== Kryptolebias marmoratus XP_017286357.1, 60S ribosomal protein L10a ==

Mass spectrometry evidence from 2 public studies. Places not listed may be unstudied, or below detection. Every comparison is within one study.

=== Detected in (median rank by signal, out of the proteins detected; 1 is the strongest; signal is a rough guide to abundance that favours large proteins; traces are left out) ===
liver: rank 96 of 800 (1 study)
brain: rank 520 of 810 (1 study)
forebrain: rank 710 of 1200 (1 study)